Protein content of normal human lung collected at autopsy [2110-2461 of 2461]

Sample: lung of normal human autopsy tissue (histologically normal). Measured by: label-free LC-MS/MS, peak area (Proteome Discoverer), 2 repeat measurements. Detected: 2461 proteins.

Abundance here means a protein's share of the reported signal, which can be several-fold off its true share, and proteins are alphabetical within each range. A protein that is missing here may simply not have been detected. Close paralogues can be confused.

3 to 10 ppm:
gene_name,protein_name
ABCB7,"Iron-sulfur clusters transporter ABCB7, mitochondrial"
ABCD1,ATP-binding cassette sub-family D member 1
ABI1,Abl interactor 1
ABRACL,Costars family protein ABRACL
ACAT2,"Acetyl-CoA acetyltransferase, cytosolic"
ACOT9,"Acyl-coenzyme A thioesterase 9, mitochondrial"
ACOX3,Peroxisomal acyl-coenzyme A oxidase 3
ACP5,Tartrate-resistant acid phosphatase type 5
ACTL6A,Actin-like protein 6A
ACTR10,Actin-related protein 10
ADGRL2,Adhesion G protein-coupled receptor L2
AHSA1,Activator of 90 kDa heat shock protein ATPase homolog 1
ALCAM,CD166 antigen
ANKHD1,Ankyrin repeat and KH domain-containing protein 1
ANXA8,Annexin A8
AP3M1,AP-3 complex subunit mu-1
APEH,Acylamino-acid-releasing enzyme
APOBR,Apolipoprotein B receptor
APPL1,DCC-interacting protein 13-alpha
ARFGEF1,Brefeldin A-inhibited guanine nucleotide-exchange protein 1
ARFGEF2,Brefeldin A-inhibited guanine nucleotide-exchange protein 2
ARHGAP17,Rho GTPase-activating protein 17
ARHGAP30,Rho GTPase-activating protein 30
ARHGAP31,Rho GTPase-activating protein 31
ARHGAP32,Rho GTPase-activating protein 32
ARHGEF6,Rho guanine nucleotide exchange factor 6
ARHGEF7,Rho guanine nucleotide exchange factor 7
ARIH2,E3 ubiquitin-protein ligase ARIH2
ARL3,ADP-ribosylation factor-like protein 3
ARMCX1,Armadillo repeat-containing X-linked protein 1
ATP6V1G1,V-type proton ATPase subunit G 1
BCAR1,Breast cancer anti-estrogen resistance protein 1
BLVRB,Flavin reductase (NADPH)
BUD31,Protein BUD31 homolog
BZW2,eIF5-mimic protein 1
CAB39,Calcium-binding protein 39
CAMK1D,Calcium/calmodulin-dependent protein kinase type 1D
CAND2,Cullin-associated NEDD8-dissociated protein 2
CARS1,"Cysteine--tRNA ligase, cytoplasmic"
CASP10,Caspase-10
CASP4,Caspase-4
CCDC6,Coiled-coil domain-containing protein 6
CCNY,Cyclin-Y
CCNYL1,Cyclin-Y-like protein 1
CD177,CD177 antigen
CD2AP,CD2-associated protein
CDY1,Testis-specific chromodomain protein Y 1
CEP104,Centrosomal protein of 104 kDa
CHMP7,Charged multivesicular body protein 7
CIAO2B,Cytosolic iron-sulfur assembly component 2B
CKAP5,Cytoskeleton-associated protein 5
CLPTM1L,Lipid scramblase CLPTM1L
CNPY3,Protein canopy homolog 3
COG2,Conserved oligomeric Golgi complex subunit 2
COMMD2,COMM domain-containing protein 2
COPG2,Coatomer subunit gamma-2
CORO1B,Coronin-1B
CPSF7,Cleavage and polyadenylation specificity factor subunit 7
CRTAC1,Cartilage acidic protein 1
CSTF1,Cleavage stimulation factor subunit 1
DCTN6,Dynactin subunit 6
DDX47,Probable ATP-dependent RNA helicase DDX47
DDX54,ATP-dependent RNA helicase DDX54
DEF6,Differentially expressed in FDCP 6 homolog
DHX38,Pre-mRNA-splicing factor ATP-dependent RNA helicase PRP16
DIAPH1,Protein diaphanous homolog 1
DIAPH3,Protein diaphanous homolog 3
DLGAP4,Disks large-associated protein 4
DNAJC10,DnaJ homolog subfamily C member 10
DOCK2,Dedicator of cytokinesis protein 2
DOCK3,Dedicator of cytokinesis protein 3
DPP7,Dipeptidyl peptidase 2
DST,Dystonin
DTNA,Dystrobrevin alpha
DTNB,Dystrobrevin beta
DUT,"Deoxyuridine 5'-triphosphate nucleotidohydrolase, mitochondrial"
DYNLT1,Dynein light chain Tctex-type 1
ECHDC1,Ethylmalonyl-CoA decarboxylase
ECPAS,Proteasome adapter and scaffold protein ECM29
EFNB1,Ephrin-B1
EIF2B3,Translation initiation factor eIF2B subunit gamma
EIF3D,Eukaryotic translation initiation factor 3 subunit D
ENAH,Protein enabled homolog
ERAP2,Endoplasmic reticulum aminopeptidase 2
ERC1,ELKS/Rab6-interacting/CAST family member 1
ERN1,Serine/threonine-protein kinase/endoribonuclease IRE1
FBL,rRNA 2'-O-methyltransferase fibrillarin
FHIP2A,FHF complex subunit HOOK interacting protein 2A
FKBP4,Peptidyl-prolyl cis-trans isomerase FKBP4
FUBP3,Far upstream element-binding protein 3
GALC,Galactocerebrosidase
GATAD2B,Transcriptional repressor p66-beta
GCKR,Glucokinase regulatory protein
GLOD4,Glyoxalase domain-containing protein 4
GMPPA,Mannose-1-phosphate guanylyltransferase regulatory subunit alpha
GNL1,Guanine nucleotide-binding protein-like 1
GORASP2,Golgi reassembly-stacking protein 2
GPR158,Metabotropic glycine receptor
GULP1,PTB domain-containing engulfment adapter protein 1
GUSB,Beta-glucuronidase
HDAC3,Histone deacetylase 3
HDAC4,Histone deacetylase 4
HECTD1,E3 ubiquitin-protein ligase HECTD1
HM13,Signal peptide peptidase
HOOK3,Protein Hook homolog 3
HS1BP3,HCLS1-binding protein 3
HSPA13,Heat shock 70 kDa protein 13
HTRA2,"Serine protease HTRA2, mitochondrial"
HTT,Huntingtin
IL16,Pro-interleukin-16
INPP5D,"Phosphatidylinositol 3,4,5-trisphosphate 5-phosphatase 1"
IPO4,Importin-4
IPO5,Importin-5
IPO7,Importin-7
ITGA7,Integrin alpha-7
ITGB5,Integrin beta-5
ITPR3,"Inositol 1,4,5-trisphosphate-gated calcium channel ITPR3"
KEL,Kell blood group glycoprotein
KLC1,Kinesin light chain 1
KPNA1,Importin subunit alpha-5
KPNA6,Importin subunit alpha-7
LARP1,La-related protein 1
LEMD3,Inner nuclear membrane protein Man1
LTBP1,Latent-transforming growth factor beta-binding protein 1
MAT2A,S-adenosylmethionine synthase isoform type-2
MIA2,Melanoma inhibitory activity protein 2
MPG,DNA-3-methyladenine glycosylase
MRE11,Double-strand break repair protein MRE11
MROH1,Maestro heat-like repeat-containing protein family member 1
MRPS23,Small ribosomal subunit protein mS23
MYBBP1A,Myb-binding protein 1A
MYCBP,c-Myc-binding protein
MYO1G,Unconventional myosin-Ig
NAPRT,Nicotinate phosphoribosyltransferase
NASP,Nuclear autoantigenic sperm protein
NCLN,BOS complex subunit NCLN
NDRG1,Protein NDRG1
NDUFB8,"NADH dehydrogenase [ubiquinone] 1 beta subcomplex subunit 8, mitochondrial"
NDUFV3,"NADH dehydrogenase [ubiquinone] flavoprotein 3, mitochondrial"
NEK9,Serine/threonine-protein kinase Nek9
NFKB1,Nuclear factor NF-kappa-B p105 subunit
NLRX1,NLR family member X1
NPLOC4,Nuclear protein localization protein 4 homolog
NSMCE4A,Non-structural maintenance of chromosomes element 4 homolog A
NT5DC1,5'-nucleotidase domain-containing protein 1
NUB1,NEDD8 ultimate buster 1
NUDCD1,NudC domain-containing protein 1
NUP214,Nuclear pore complex protein Nup214
NUP35,Nucleoporin NUP35
NUP98,Nuclear pore complex protein Nup98-Nup96
OPTN,Optineurin
PCNA,Proliferating cell nuclear antigen
PCOLCE,Procollagen C-endopeptidase enhancer 1
PCYT2,Ethanolamine-phosphate cytidylyltransferase
PI4K2A,Phosphatidylinositol 4-kinase type 2-alpha
PI4KA,Phosphatidylinositol 4-kinase alpha
PIGS,GPI-anchor transamidase component PIGS
PIK3R4,Phosphoinositide 3-kinase regulatory subunit 4
PLCD1,"1-phosphatidylinositol 4,5-bisphosphate phosphodiesterase delta-1"
PMVK,Phosphomevalonate kinase
POLR2C,DNA-directed RNA polymerase II subunit RPB3
PPFIBP1,Liprin-beta-1
PPIH,Peptidyl-prolyl cis-trans isomerase H
PPIP5K2,Inositol hexakisphosphate and diphosphoinositol-pentakisphosphate kinase 2
PPP1R13L,RelA-associated inhibitor
PPP1R7,Protein phosphatase 1 regulatory subunit 7
PPP1R9B,Neurabin-2
PPP6C,Serine/threonine-protein phosphatase 6 catalytic subunit
PRKAG2,5'-AMP-activated protein kinase subunit gamma-2
PRUNE1,Exopolyphosphatase PRUNE1
PSMA1,Proteasome subunit alpha type-1
PSMB1,Proteasome subunit beta type-1
PTGDS,Prostaglandin-H2 D-isomerase
PTPN11,Tyrosine-protein phosphatase non-receptor type 11
PTRH2,"Peptidyl-tRNA hydrolase 2, mitochondrial"
PXDN,Peroxidasin homolog
Q6ZSR9,Uncharacterized protein FLJ45252
QARS1,Glutamine--tRNA ligase
QKI,KH domain-containing RNA-binding protein QKI
RASSF2,Ras association domain-containing protein 2
RBM12B,RNA-binding protein 12B
RCC2,Protein RCC2
RDH14,Retinol dehydrogenase 14
REEP5,Receptor expression-enhancing protein 5
RETN,Resistin
RGPD5,RANBP2-like and GRIP domain-containing protein 5/6
RIC8A,Chaperone Ric-8A
RMDN2,Regulator of microtubule dynamics protein 2
RPF2,Ribosome production factor 2 homolog
RRM2B,Ribonucleoside-diphosphate reductase subunit M2 B
SAFB2,Scaffold attachment factor B2
SCN7A,Sodium channel protein type 7 subunit alpha
SDR39U1,Epimerase family protein SDR39U1
SEC11A,Signal peptidase complex catalytic subunit SEC11A
SEC24D,Protein transport protein Sec24D
SEC61A1,Protein transport protein Sec61 subunit alpha isoform 1
SEC63,Translocation protein SEC63 homolog
SEPHS1,"Selenide, water dikinase 1"
SETD7,Histone-lysine N-methyltransferase SETD7
SF3A3,Splicing factor 3A subunit 3
SLC12A4,Solute carrier family 12 member 4
SLC39A7,Zinc transporter SLC39A7
SMCHD1,Structural maintenance of chromosomes flexible hinge domain-containing protein 1
SMS,Spermine synthase
SNAP29,Synaptosomal-associated protein 29
SND1,Staphylococcal nuclease domain-containing protein 1
SPON1,Spondin-1
SQSTM1,Sequestosome-1
SRP68,Signal recognition particle subunit SRP68
SSH3,Protein phosphatase Slingshot homolog 3
STIM1,Stromal interaction molecule 1
STK24,Serine/threonine-protein kinase 24
STK38L,Serine/threonine-protein kinase 38-like
STX3,Syntaxin-3
STX8,Syntaxin-8
SUPT6H,Transcription elongation factor SPT6
SVEP1,"Sushi, von Willebrand factor type A, EGF and pentraxin domain-containing protein 1"
TARS1,"Threonine--tRNA ligase 1, cytoplasmic"
TBC1D10B,TBC1 domain family member 10B
TBC1D13,TBC1 domain family member 13
TBC1D17,TBC1 domain family member 17
TBC1D24,TBC1 domain family member 24
TBL2,Transducin beta-like protein 2
TBXAS1,Thromboxane-A synthase
TCERG1,Transcription elongation regulator 1
TFAM,"Transcription factor A, mitochondrial"
TGOLN2,Trans-Golgi network integral membrane protein 2
THRAP3,Thyroid hormone receptor-associated protein 3
TMED1,Transmembrane emp24 domain-containing protein 1
TMX4,Thioredoxin-related transmembrane protein 4
TNFAIP2,Tumor necrosis factor alpha-induced protein 2
TNIP2,TNFAIP3-interacting protein 2
TOMM40,Mitochondrial import receptor subunit TOM40 homolog
TP53RK,EKC/KEOPS complex subunit TP53RK
TPBG,Trophoblast glycoprotein
TRA2B,Transformer-2 protein homolog beta
TRADD,Tumor necrosis factor receptor type 1-associated DEATH domain protein
TRAPPC5,Trafficking protein particle complex subunit 5
TRIM4,E3 ubiquitin-protein ligase TRIM4
TRIO,Triple functional domain protein
TRIP12,E3 ubiquitin-protein ligase TRIP12
TRIR,Telomerase RNA component interacting RNase
TRNT1,"CCA tRNA nucleotidyltransferase 1, mitochondrial"
TSG101,Tumor susceptibility gene 101 protein
TTC7B,Tetratricopeptide repeat protein 7B
UBA5,Ubiquitin-like modifier-activating enzyme 5
UBQLN2,Ubiquilin-2
UFC1,Ubiquitin-fold modifier-conjugating enzyme 1
UGGT2,UDP-glucose:glycoprotein glucosyltransferase 2
UPF2,Regulator of nonsense transcripts 2
USP14,Ubiquitin carboxyl-terminal hydrolase 14
USP15,Ubiquitin carboxyl-terminal hydrolase 15
VASN,Vasorin
VBP1,Prefoldin subunit 3
VNN2,Pantetheine hydrolase VNN2
VWA1,von Willebrand factor A domain-containing protein 1
WDR5,WD repeat-containing protein 5

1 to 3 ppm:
symbol,protein
ABCD3,ATP-binding cassette sub-family D member 3
ABCE1,ATP-binding cassette sub-family E member 1
ACBD3,Golgi resident protein GCP60
AGFG1,Arf-GAP domain and FG repeat-containing protein 1
AKT1,RAC-alpha serine/threonine-protein kinase
AKT2,RAC-beta serine/threonine-protein kinase
ANTXR1,Anthrax toxin receptor 1
ARAP1,"Arf-GAP with Rho-GAP domain, ANK repeat and PH domain-containing protein 1"
ARHGAP18,Rho GTPase-activating protein 18
ARSA,Arylsulfatase A
ATE1,Arginyl-tRNA--protein transferase 1
BCCIP,BRCA2 and CDKN1A-interacting protein
BID,BH3-interacting domain death agonist
BRCC3,Lys-63-specific deubiquitinase BRCC36
CASP3,Caspase-3
CCZ1B,Vacuolar fusion protein CCZ1 homolog B
CD46,Membrane cofactor protein
CDC23,Cell division cycle protein 23 homolog
CHERP,Calcium homeostasis endoplasmic reticulum protein
COPS2,COP9 signalosome complex subunit 2
CUL1,Cullin-1
CUL4A,Cullin-4A
DDX50,ATP-dependent RNA helicase DDX50
DFFA,DNA fragmentation factor subunit alpha
DIP2B,Disco-interacting protein 2 homolog B
EPN2,Epsin-2
EXD2,Exonuclease 3'-5' domain-containing protein 2
FGD5,"FYVE, RhoGEF and PH domain-containing protein 5"
FKBP9,Peptidyl-prolyl cis-trans isomerase FKBP9
FNTA,Protein farnesyltransferase/geranylgeranyltransferase type-1 subunit alpha
HDGFL2,Hepatoma-derived growth factor-related protein 2
HEATR5A,HEAT repeat-containing protein 5A
HMGN2,Non-histone chromosomal protein HMG-17
INTS3,Integrator complex subunit 3
ITSN2,Intersectin-2
LGR5,Leucine-rich repeat-containing G-protein coupled receptor 5
LGR6,Leucine-rich repeat-containing G-protein coupled receptor 6
LIG3,DNA ligase 3
LPCAT2,Lysophosphatidylcholine acyltransferase 2
LRRC8C,Volume-regulated anion channel subunit LRRC8C
LUC7L,Putative RNA-binding protein Luc7-like 1
MAVS,Mitochondrial antiviral-signaling protein
MCM3,DNA replication licensing factor MCM3
MEST,Mesoderm-specific transcript homolog protein
MICAL1,[F-actin]-monooxygenase MICAL1
MOB4,MOB-like protein phocein
MRPL21,Large ribosomal subunit protein bL21m
MYD88,Myeloid differentiation primary response protein MyD88
NAAA,N-acylethanolamine-hydrolyzing acid amidase
NCOA5,Nuclear receptor coactivator 5
NISCH,Nischarin
NOLC1,Nucleolar and coiled-body phosphoprotein 1
NOSIP,Nitric oxide synthase-interacting protein
NSUN2,RNA cytosine C(5)-methyltransferase NSUN2
NT5DC3,5'-nucleotidase domain-containing protein 3
NUP37,Nucleoporin Nup37
NUP88,Nuclear pore complex protein Nup88
PAAF1,Proteasomal ATPase-associated factor 1
PGAP1,GPI inositol-deacylase
PLCB3,"1-phosphatidylinositol 4,5-bisphosphate phosphodiesterase beta-3"
PLXNB2,Plexin-B2
PMPCB,Mitochondrial-processing peptidase subunit beta
POLR1C,DNA-directed RNA polymerases I and III subunit RPAC1
PPP1R18,Phostensin
PPP4R1,Serine/threonine-protein phosphatase 4 regulatory subunit 1
PURB,Transcriptional regulator protein Pur-beta
PUS1,Pseudouridylate synthase 1 homolog
RCN3,Reticulocalbin-3
RELCH,RAB11-binding protein RELCH
RNASEL,2-5A-dependent ribonuclease
RNF213,E3 ubiquitin-protein ligase RNF213
RPA1,Replication protein A 70 kDa DNA-binding subunit
SEPSECS,O-phosphoseryl-tRNA(Sec) selenium transferase
SERPINB1,Leukocyte elastase inhibitor
SLC27A1,Long-chain fatty acid transport protein 1
SLFN11,Schlafen family member 11
SOS1,Son of sevenless homolog 1
SURF1,Surfeit locus protein 1
TBC1D1,TBC1 domain family member 1
TBC1D15,TBC1 domain family member 15
TRAPPC4,Trafficking protein particle complex subunit 4
TRIP10,Cdc42-interacting protein 4
UBL4A,Ubiquitin-like protein 4A
UNC45A,Protein unc-45 homolog A
VAV2,Guanine nucleotide exchange factor VAV2
VPS41,Vacuolar protein sorting-associated protein 41 homolog
VSIR,V-type immunoglobulin domain-containing suppressor of T-cell activation
WDR82,WD repeat-containing protein 82

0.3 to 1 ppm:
gene,name
AMFR,E3 ubiquitin-protein ligase AMFR
HMGN1,Non-histone chromosomal protein HMG-14
NCAPD2,Condensin complex subunit 1
PELP1,"Proline-, glutamic acid- and leucine-rich protein 1"
RALGAPA2,Ral GTPase-activating protein subunit alpha-2
TCP11L1,T-complex protein 11-like protein 1
ZNF22,Zinc finger protein 22